# Protein content of pancreatic islets from wild-type adult mice (rows 1–290 of 5518)

Pancreatic islets of Langerhans were isolated from adult wild-type mice that served as controls for leptin-receptor-deficient db/db mice, an obese model of type 2 diabetes. Islets are small clusters of endocrine cells, mainly insulin-secreting beta cells and glucagon-secreting alpha cells, embedded in the exocrine pancreas. The islet lysates were digested with trypsin and the proteins quantified by label-free mass spectrometry.

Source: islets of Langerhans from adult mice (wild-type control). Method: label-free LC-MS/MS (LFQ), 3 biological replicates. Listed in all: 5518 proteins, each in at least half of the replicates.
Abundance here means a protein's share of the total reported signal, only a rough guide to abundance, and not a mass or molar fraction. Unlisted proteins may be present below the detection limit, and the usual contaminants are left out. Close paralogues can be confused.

• Hspa5 Endoplasmic reticulum chaperone BiP [P20029] [23000 ppm]
• P4hb Protein disulfide-isomerase [P09103] [16000 ppm]
• Pdia3 Protein disulfide-isomerase A3 [P27773] [14000 ppm]
• Hsp90b1 Endoplasmin [P08113] [13000 ppm]
• Hyou1 Hypoxia up-regulated protein 1 [Q9JKR6] [9500 ppm]
• Actg1 Actin, cytoplasmic 2 [P63260] [9200 ppm]
• Gcg Pro-glucagon [P55095] [8400 ppm]
• Calr Calreticulin [P14211] [8300 ppm]
• Pdia4 Protein disulfide-isomerase A4 [P08003] [7500 ppm]
• Eef1a1 Elongation factor 1-alpha 1 [P10126] [7300 ppm]
• Pdia6 Protein disulfide-isomerase A6 [Q922R8] [6700 ppm]
• Acly ATP-citrate synthase [Q3V117] [6500 ppm]
• Hspa8 Heat shock cognate 71 kDa protein [P63017] [5700 ppm]
• Nucb2 Nucleobindin-2 [P81117] [5300 ppm]
• Scg2 Secretogranin-2 [Q03517] [5300 ppm]
• H2bc4/H2bc9/H2bc14/… Histone H2B type 1-C/E/G [Q6ZWY9] [5300 ppm]
• Flnb Filamin-B [Q80X90] [4600 ppm]
• Tubb4b Tubulin beta-4B chain [P68372] [4600 ppm]
• Tuba1b Tubulin alpha-1B chain [P05213] [4600 ppm]
• Vcp Transitional endoplasmic reticulum ATPase [Q01853] [4500 ppm]
• Hist2h2aa1/H2ac20/H2ac21 Histone H2A type 2-A [Q6GSS7] [4500 ppm]
• Myh9 Myosin-9 [Q8VDD5] [4500 ppm]
• Mdh2 Malate dehydrogenase, mitochondrial [P08249] [4500 ppm]
• Atp5f1b ATP synthase F(1) complex catalytic subunit beta, mitochondrial [P56480] [4300 ppm]
• Pkm Pyruvate kinase PKM [P52480] [4300 ppm]
• Atp5f1a ATP synthase F(1) complex subunit alpha, mitochondrial [Q03265] [4200 ppm]
• Rrbp1 Ribosome-binding protein 1 [Q99PL5] [4200 ppm]
• Gapdh Glyceraldehyde-3-phosphate dehydrogenase [P16858] [4100 ppm]
• Aco2 Aconitate hydratase, mitochondrial [Q99KI0] [4000 ppm]
• H4c1 Histone H4 [P62806] [3900 ppm]
• Cltc Clathrin heavy chain 1 [Q68FD5] [3800 ppm]
• Eef2 Elongation factor 2 [P58252] [3800 ppm]
• Krt8 Keratin, type II cytoskeletal 8 [P11679] [3700 ppm]
• Krt18 Keratin, type I cytoskeletal 18 [P05784] [3500 ppm]
• Hsp90ab1 Heat shock protein HSP 90-beta [P11499] [3500 ppm]
• Anxa5 Annexin A5 [P48036] [3400 ppm]
• H1-2 Histone H1.2 [P15864] [3400 ppm]
• Hspd1 60 kDa heat shock protein, mitochondrial [P63038] [3200 ppm]
• Ins1 Insulin-1 [P01325] [3200 ppm]
• Rps27a/Ubc/Ubb/… Ubiquitin-ribosomal protein eS31 fusion protein [P62983] [3100 ppm]
• Vim Vimentin [P20152] [3000 ppm]
• Erp44 Endoplasmic reticulum resident protein 44 [Q9D1Q6] [3000 ppm]
• Canx Calnexin [P35564] [3000 ppm]
• Ywhaz 14-3-3 protein zeta/delta [P63101] [2900 ppm]
• Eno1 Alpha-enolase [P17182] [2800 ppm]
• Copa Coatomer subunit alpha [Q8CIE6] [2700 ppm]
• Slc25a5 ADP/ATP translocase 2 [P51881] [2700 ppm]
• Ppia Peptidyl-prolyl cis-trans isomerase A [P17742] [2600 ppm]
• Pgk1 Phosphoglycerate kinase 1 [P09411] [2600 ppm]
• Sptan1 Spectrin alpha chain, non-erythrocytic 1 [A3KGU7] [2500 ppm]
• Prkcsh Glucosidase 2 subunit beta [O08795] [2500 ppm]
• Uggt1 UDP-glucose:glycoprotein glucosyltransferase 1 [Q6P5E4] [2400 ppm]
• Pdia2 Protein disulfide-isomerase A2 [D3Z6P0] [2400 ppm]
• Prdx6 Peroxiredoxin-6 [O08709] [2400 ppm]
• Manf Mesencephalic astrocyte-derived neurotrophic factor [Q9CXI5] [2400 ppm]
• Sod1 Superoxide dismutase [Cu-Zn] [P08228] [2400 ppm]
• Nme2 Nucleoside diphosphate kinase B [Q01768] [2400 ppm]
• Krt7 Keratin, type II cytoskeletal 7 [Q9DCV7] [2400 ppm]
• Chga Chromogranin-A [P26339] [2300 ppm]
• Lman1 Protein ERGIC-53 [Q9D0F3] [2300 ppm]
• Dync1h1 Cytoplasmic dynein 1 heavy chain 1 [Q9JHU4] [2300 ppm]
• Uba1 Ubiquitin-like modifier-activating enzyme 1 [Q02053] [2300 ppm]
• Ganab Neutral alpha-glucosidase AB [Q8BHN3] [2300 ppm]
• Actn4 Alpha-actinin-4 [P57780] [2200 ppm]
• Pebp1 Phosphatidylethanolamine-binding protein 1 [P70296] [2200 ppm]
• Mdh1 Malate dehydrogenase, cytoplasmic [P14152] [2100 ppm]
• Hnrnpa2b1 Heterogeneous nuclear ribonucleoproteins A2/B1 [O88569] [2100 ppm]
• Try4 Trypsin-4 [Q9R0T7] [2000 ppm]
• Hnrnpk Heterogeneous nuclear ribonucleoprotein K [P61979] [2000 ppm]
• Ahnak AHNAK nucleoprotein [E9Q616] [2000 ppm]
• Hadha Trifunctional enzyme subunit alpha, mitochondrial [Q8BMS1] [2000 ppm]
• Flna Filamin-A [Q8BTM8] [2000 ppm]
• Tpi1 Triosephosphate isomerase [P17751] [2000 ppm]
• Snd1 Staphylococcal nuclease domain-containing protein 1 [Q78PY7] [2000 ppm]
• Aldoa Fructose-bisphosphate aldolase A [P05064] [2000 ppm]
• Rab1a small monomeric GTPase [Q5SW88] [1900 ppm]
• Copg1 Coatomer subunit gamma-1 [Q9QZE5] [1900 ppm]
• Rpn1 Dolichyl-diphosphooligosaccharide--protein glycosyltransferase subunit 1 [Q91YQ5] [1900 ppm]
• Scg3 Secretogranin-3 [P47867] [1900 ppm]
• Cpb1 Carboxypeptidase B [B2RS76] [1900 ppm]
• Sec31a Protein transport protein Sec31A [Q3UPL0] [1900 ppm]
• Uso1 General vesicular transport factor p115 [Q9Z1Z0] [1800 ppm]
• Atp1a1 Sodium/potassium-transporting ATPase subunit alpha-1 [Q8VDN2] [1800 ppm]
• Prdx1 Peroxiredoxin-1 [P35700] [1800 ppm]
• Calm1 Calmodulin [Q3UKW2] [1800 ppm]
• Ctrb1 Chymotrypsinogen B [Q9CR35] [1800 ppm]
• Rps12 Small ribosomal subunit protein eS12 [P63323] [1800 ppm]
• Iapp Islet amyloid polypeptide [P12968] [1700 ppm]
• Lmna Prelamin-A/C [P48678] [1700 ppm]
• Dnajc3 DnaJ homolog subfamily C member 3 [Q91YW3] [1700 ppm]
• Rpl4 Large ribosomal subunit protein uL4 [Q9D8E6] [1700 ppm]
• Rpl6 Large ribosomal subunit protein eL6 [P47911] [1700 ppm]
• Eef1b Elongation factor 1-beta [O70251] [1700 ppm]
• Cpe Carboxypeptidase E [Q00493] [1600 ppm]
• Dpysl2 Dihydropyrimidinase-related protein 2 [O08553] [1600 ppm]
• Chgb Secretogranin-1 [P16014] [1600 ppm]
• Tln1 Talin-1 [P26039] [1600 ppm]
• Ins2 Insulin-2 [P01326] [1600 ppm]
• Fkbp2 Peptidyl-prolyl cis-trans isomerase FKBP2 [P45878] [1600 ppm]
• Hspa9 Stress-70 protein, mitochondrial [P38647] [1600 ppm]
• Anxa6 Annexin [F8WIT2] [1600 ppm]
• Hadh Hydroxyacyl-coenzyme A dehydrogenase, mitochondrial [Q61425] [1600 ppm]
• Rps4x Small ribosomal subunit protein eS4 [P62702] [1600 ppm]
• Hspe1 10 kDa heat shock protein, mitochondrial [Q64433] [1600 ppm]
• Hdlbp Vigilin [Q8VDJ3] [1600 ppm]
• Cfl1 Cofilin-1 [P18760] [1600 ppm]
• E9PV77 [1500 ppm]
• Hsp90aa1 Heat shock protein HSP 90-alpha [P07901] [1500 ppm]
• Ero1b ERO1-like protein beta [Q8R2E9] [1500 ppm]
• Myl6 Myosin light polypeptide 6 [Q60605] [1500 ppm]
• Gdi2 Rab GDP dissociation inhibitor beta [Q61598] [1500 ppm]
• Psap Prosaposin [Q61207] [1500 ppm]
• Copb1 Coatomer subunit beta [Q9JIF7] [1500 ppm]
• Rps2 Small ribosomal subunit protein uS5 [P25444] [1500 ppm]
• Fh Fumarate hydratase, mitochondrial [P97807] [1500 ppm]
• Atp5pd ATP synthase peripheral stalk subunit d, mitochondrial [Q9DCX2] [1400 ppm]
• Sst Somatostatin [P60041] [1400 ppm]
• Cyb5r3 NADH-cytochrome b5 reductase 3 [Q9DCN2] [1400 ppm]
• Ywhae 14-3-3 protein epsilon [P62259] [1400 ppm]
• Rpl7a Large ribosomal subunit protein eL8 [P12970] [1400 ppm]
• Ttr Transthyretin [P07309] [1400 ppm]
• Hnrnpa3 Heterogeneous nuclear ribonucleoprotein A3 [Q8BG05] [1400 ppm]
• Creld2 Protein disulfide isomerase Creld2 [Q9CYA0] [1400 ppm]
• Rplp2 Large ribosomal subunit protein P2 [P99027] [1400 ppm]
• Mia3 Transport and Golgi organization protein 1 homolog [Q8BI84] [1300 ppm]
• Stip1 Stress-induced-phosphoprotein 1 [Q60864] [1300 ppm]
• Sptbn1 Spectrin beta chain, non-erythrocytic 1 [Q62261] [1300 ppm]
• Rps3a Small ribosomal subunit protein eS1 [P97351] [1300 ppm]
• Tpm1 Tropomyosin 1, alpha [F8WID5] [1300 ppm]
• Anxa2 Annexin A2 [P07356] [1300 ppm]
• Eprs1 Bifunctional glutamate/proline--tRNA ligase [Q8CGC7] [1300 ppm]
• Tmed10 Transmembrane emp24 domain-containing protein 10 [Q9D1D4] [1300 ppm]
• Lrrc59 Leucine-rich repeat-containing protein 59 [Q922Q8] [1300 ppm]
• Actc1/Acta1 Actin, alpha cardiac muscle 1 [P68033] [1300 ppm]
• Iqgap1 Ras GTPase-activating-like protein IQGAP1 [Q9JKF1] [1300 ppm]
• Fkbp11 Peptidyl-prolyl cis-trans isomerase FKBP11 [Q9D1M7] [1300 ppm]
• Eef1d Elongation factor 1-delta [F6ZFU0] [1300 ppm]
• Atp2a3 Sarcoplasmic/endoplasmic reticulum calcium ATPase 3 [Q64518] [1300 ppm]
• Col6a1 Collagen alpha-1(VI) chain [Q04857] [1300 ppm]
• Eef1g Elongation factor 1-gamma [Q9D8N0] [1300 ppm]
• Copb2 Coatomer subunit beta' [O55029] [1300 ppm]
• Rpl10a Ribosomal protein [Q5XJF6] [1300 ppm]
• Pcsk2 Neuroendocrine convertase 2 [P21661] [1200 ppm]
• Sec23b Protein transport protein Sec23B [Q9D662] [1200 ppm]
• Rps3 Small ribosomal subunit protein uS3 [P62908] [1200 ppm]
• Npm1 Nucleophosmin [Q61937] [1200 ppm]
• Ncl Nucleolin [P09405] [1200 ppm]
• Ckb Creatine kinase B-type [Q04447] [1200 ppm]
• Ywhaq 14-3-3 protein theta [P68254] [1200 ppm]
• Prss3 trypsin [Q792Z0] [1200 ppm]
• Rpl7 Large ribosomal subunit protein uL30 [P14148] [1200 ppm]
• Golgb1 Golgin B1 [E9QAH1] [1200 ppm]
• Immt MICOS complex subunit Mic60 [Q8CAQ8] [1200 ppm]
• Acat1 Acetyl-CoA acetyltransferase, mitochondrial [Q8QZT1] [1200 ppm]
• Got2 Aspartate aminotransferase, mitochondrial [P05202] [1200 ppm]
• Map1b Microtubule-associated protein 1B [P14873] [1200 ppm]
• Rnh1 Ribonuclease inhibitor [Q91VI7] [1200 ppm]
• Eif5a Eukaryotic translation initiation factor 5A-1 [P63242] [1200 ppm]
• Myh11 Myosin-11 [O08638] [1100 ppm]
• Prdx2 Peroxiredoxin-2 [Q61171] [1100 ppm]
• Cnpy2 Protein canopy homolog 2 [Q9QXT0] [1100 ppm]
• Rpl3 Large ribosomal subunit protein uL3 [P27659] [1100 ppm]
• Rplp0 Large ribosomal subunit protein uL10 [P14869] [1100 ppm]
• Arcn1 Coatomer subunit delta [Q5XJY5] [1100 ppm]
• Tkt Transketolase [P40142] [1100 ppm]
• Nnt NAD(P) transhydrogenase, mitochondrial [Q61941] [1100 ppm]
• E9Q670 [1100 ppm]
• Pgam1 Phosphoglycerate mutase 1 [Q9DBJ1] [1100 ppm]
• Rpl8 Large ribosomal subunit protein uL2 [P62918] [1100 ppm]
• Cand1 Cullin-associated NEDD8-dissociated protein 1 [Q6ZQ38] [1100 ppm]
• Rpl12 Large ribosomal subunit protein uL11 [P35979] [1100 ppm]
• Rpl17 Large ribosomal subunit protein uL22 [Q9CPR4] [1100 ppm]
• Scgn Secretagogin [Q91WD9] [1100 ppm]
• Idh2 Isocitrate dehydrogenase [NADP], mitochondrial [P54071] [1100 ppm]
• Txndc5 Thioredoxin domain-containing protein 5 [Q91W90] [1100 ppm]
• Ogdh 2-oxoglutarate dehydrogenase complex component E1 [Q60597] [1100 ppm]
• Ftl1 Ferritin light chain 1 [P29391] [1100 ppm]
• Tpm3 Tropomyosin alpha-3 chain [P21107] [1000 ppm]
• Lman2 Vesicular integral-membrane protein VIP36 [Q9DBH5] [1000 ppm]
• Vcl Vinculin [Q64727] [1000 ppm]
• Aga N(4)-(beta-N-acetylglucosaminyl)-L-asparaginase [Q64191] [1000 ppm]
• Hmgb1 High mobility group protein B1 [P63158] [1000 ppm]
• H1-0 Histone H1.0 [P10922] [1000 ppm]
• Cct2 T-complex protein 1 subunit beta [P80314] [1000 ppm]
• Rps19 Small ribosomal subunit protein eS19 [Q9CZX8] [1000 ppm]
• Tagln2 Transgelin-2 [Q9WVA4] [1000 ppm]
• Col6a2 Collagen alpha-2(VI) chain [Q02788] [990 ppm]
• Park7 Parkinson disease protein 7 homolog [Q99LX0] [990 ppm]
• Actn1 Alpha-actinin-1 [Q7TPR4] [980 ppm]
• Ppp2r1a Serine/threonine-protein phosphatase 2A 65 kDa regulatory subunit A alpha isoform [Q76MZ3] [970 ppm]
• Pcbp1 Poly(rC)-binding protein 1 [P60335] [970 ppm]
• Etfa Electron transfer flavoprotein subunit alpha, mitochondrial [Q99LC5] [970 ppm]
• Macroh2a1 Core histone macro-H2A.1 [Q9QZQ8] [960 ppm]
• Ddx5 Probable ATP-dependent RNA helicase DDX5 [Q61656] [960 ppm]
• Ckap4 Cytoskeleton-associated protein 4 [Q8BMK4] [950 ppm]
• Hspa4 Heat shock 70 kDa protein 4 [Q61316] [950 ppm]
• Pyy Peptide YY [Q9EPS2] [950 ppm]
• Plec Plectin [Q9QXS1] [950 ppm]
• Adh1 Alcohol dehydrogenase 1 [P00329] [950 ppm]
• H1-4 Histone H1.4 [P43274] [940 ppm]
• Cela3b Chymotrypsin-like elastase family member 3B [Q9CQ52] [940 ppm]
• Ufm1 Ubiquitin-fold modifier 1 [P61961] [940 ppm]
• Pck2 Phosphoenolpyruvate carboxykinase [GTP], mitochondrial [Q8BH04] [940 ppm]
• Txn Thioredoxin [P10639] [940 ppm]
• Rpsa Small ribosomal subunit protein uS2 [P14206] [930 ppm]
• Pam Peptidyl-glycine alpha-amidating monooxygenase [P97467] [930 ppm]
• Gorasp2 Golgi reassembly-stacking protein 2 [Q99JX3] [930 ppm]
• Glo1 Lactoylglutathione lyase [Q9CPU0] [920 ppm]
• Rps8 Small ribosomal subunit protein eS8 [P62242] [900 ppm]
• Cpa1 Carboxypeptidase A1 [Q7TPZ8] [900 ppm]
• Srp72 Signal recognition particle subunit SRP72 [F8VQC1] [890 ppm]
• Ppa1 Inorganic pyrophosphatase [Q9D819] [890 ppm]
• Rpl13 Large ribosomal subunit protein eL13 [P47963] [890 ppm]
• Pfn1 Profilin-1 [P62962] [880 ppm]
• Col6a3 Collagen alpha-3(VI) chain [E9PWQ3] [860 ppm]
• Sdha Succinate dehydrogenase [ubiquinone] flavoprotein subunit, mitochondrial [Q8K2B3] [860 ppm]
• Rack1 Small ribosomal subunit protein RACK1 [P68040] [860 ppm]
• Hadhb Trifunctional enzyme subunit beta, mitochondrial [Q99JY0] [860 ppm]
• Pcsk1n ProSAAS [Q9QXV0] [850 ppm]
• Msn Moesin [P26041] [850 ppm]
• H1-5 Histone H1.5 [P43276] [850 ppm]
• Eif3a Eukaryotic translation initiation factor 3 subunit A [P23116] [840 ppm]
• Rpl11 Large ribosomal subunit protein uL5 [Q9CXW4] [840 ppm]
• Tubb5 Tubulin beta-5 chain [P99024] [840 ppm]
• Rps6 Small ribosomal subunit protein eS6 [P62754] [840 ppm]
• Pc Pyruvate carboxylase, mitochondrial [Q05920] [840 ppm]
• Cct8 T-complex protein 1 subunit theta [P42932] [840 ppm]
• Tmsb4x Thymosin beta-4 [P20065] [840 ppm]
• Gaa Lysosomal alpha-glucosidase [P70699] [830 ppm]
• Cel Bile salt-activated lipase [Q64285] [830 ppm]
• Glud1 Glutamate dehydrogenase 1, mitochondrial [P26443] [830 ppm]
• Nans N-acetylneuraminate-9-phosphate synthase [Q99J77] [820 ppm]
• Ddx1 ATP-dependent RNA helicase DDX1 [Q91VR5] [810 ppm]
• Rplp1 Large ribosomal subunit protein P1 [P47955] [810 ppm]
• Cps1 Carbamoyl-phosphate synthase [ammonia], mitochondrial [Q8C196] [810 ppm]
• Anxa4 Annexin A4 [P97429] [810 ppm]
• Rpl5 Large ribosomal subunit protein uL18 [P47962] [810 ppm]
• Atp6v1b2 V-type proton ATPase subunit B, brain isoform [P62814] [810 ppm]
• Prdx4 Peroxiredoxin-4 [O08807] [810 ppm]
• Taldo1 Transaldolase [Q93092] [810 ppm]
• Cct5 T-complex protein 1 subunit epsilon [P80316] [810 ppm]
• Tpt1 Translationally-controlled tumor protein [P63028] [800 ppm]
• Cct6a T-complex protein 1 subunit zeta [P80317] [800 ppm]
• Rps9 Small ribosomal subunit protein uS4 [Q6ZWN5] [800 ppm]
• Sars1 Serine--tRNA ligase, cytoplasmic [P26638] [800 ppm]
• Sec24d SEC24 homolog D, COPII coat complex component [Q6NXL1] [800 ppm]
• Srp68 Signal recognition particle subunit SRP68 [Q8BMA6] [800 ppm]
• Rps5 Small ribosomal subunit protein uS7 [P97461] [790 ppm]
• Rpl15 Large ribosomal subunit protein eL15 [Q9CZM2] [790 ppm]
• Rps25 Small ribosomal subunit protein eS25 [P62852] [790 ppm]
• Pdxdc1 Pyridoxal-dependent decarboxylase domain-containing protein 1 [Q99K01] [790 ppm]
• Hnrnpu Heterogeneous nuclear ribonucleoprotein U [Q8VEK3] [790 ppm]
• Cap1 Adenylyl cyclase-associated protein 1 [P40124] [780 ppm]
• Cct3 T-complex protein 1 subunit gamma [P80318] [780 ppm]
• Prdx5 Peroxiredoxin-5, mitochondrial [P99029] [780 ppm]
• Acsf2 Medium-chain acyl-CoA ligase ACSF2, mitochondrial [Q8VCW8] [780 ppm]
• Cltb Clathrin light chain B [Q6IRU5] [760 ppm]
• Gstp1/Gstp2 Glutathione S-transferase P 1 [P19157] [760 ppm]
• Tpd52 Tumor protein D52 [Q62393] [760 ppm]
• Pdcd6ip Programmed cell death 6-interacting protein [Q9WU78] [750 ppm]
• Pabpc1 Polyadenylate-binding protein 1 [P29341] [750 ppm]
• Ahcy Adenosylhomocysteinase [P50247] [750 ppm]
• Rpl23a Large ribosomal subunit protein uL23 [P62751] [740 ppm]
• Fasn Fatty acid synthase [P19096] [740 ppm]
• Gpi Glucose-6-phosphate isomerase [P06745] [740 ppm]
• Hnrnph1 Heterogeneous nuclear ribonucleoprotein H [O35737] [730 ppm]
• Etfb Electron transfer flavoprotein subunit beta [Q9DCW4] [730 ppm]
• Hnrnpd Heterogeneous nuclear ribonucleoprotein D0 [Q60668] [730 ppm]
• Lgals3bp Galectin-3-binding protein [Q07797] [730 ppm]
• Glg1 Golgi apparatus protein 1 [Q61543] [730 ppm]
• Atp6v1a V-type proton ATPase catalytic subunit A [P50516] [720 ppm]
• Psmd2 26S proteasome non-ATPase regulatory subunit 2 [Q8VDM4] [720 ppm]
• Col6a6 Collagen alpha-6(VI) chain [Q8C6K9] [720 ppm]
• Atp2a2 Sarcoplasmic/endoplasmic reticulum calcium ATPase 2 [O55143] [720 ppm]
• Akr1a1 Aldo-keto reductase family 1 member A1 [Q9JII6] [720 ppm]
• Rpl27a Large ribosomal subunit protein uL15 [P14115] [710 ppm]
• Rpl19 Large ribosomal subunit protein eL19 [P84099] [710 ppm]
• Tubb2b Tubulin beta-2B chain [Q9CWF2] [710 ppm]
• Kpnb1 Importin subunit beta-1 [P70168] [710 ppm]
• H1-3 Histone H1.3 [P43277] [710 ppm]
• Rpn2 Dolichyl-diphosphooligosaccharide--protein glycosyltransferase subunit 2 [Q9DBG6] [700 ppm]
• Dnajb11 DnaJ homolog subfamily B member 11 [Q99KV1] [700 ppm]
• Cdc42 Cell division control protein 42 homolog [P60766] [700 ppm]
• Vdac1 Non-selective voltage-gated ion channel VDAC1 [Q60932] [690 ppm]
• Dars1 Aspartate--tRNA ligase, cytoplasmic [Q922B2] [690 ppm]
• Hnrnpl Heterogeneous nuclear ribonucleoprotein L [Q8R081] [690 ppm]
• Golga4 Golgin subfamily A member 4 [Q91VW5] [690 ppm]
• Sec22b Vesicle-trafficking protein SEC22b [O08547] [690 ppm]
• Ctsd Cathepsin D [P18242] [690 ppm]
• Actr3 Actin-related protein 3 [Q99JY9] [680 ppm]

Endoplasmic reticulum chaperones and protein disulfide isomerases (BiP, PDI, PDIA3, endoplasmin, calreticulin) lead the list, which fits cells that fold and secrete large amounts of peptide hormones. Secretory-granule proteins such as pro-glucagon, secretogranin-2, nucleobindin-2 and insulin-1 also rank high, although insulin yields few tryptic peptides, so its rank may understate its abundance.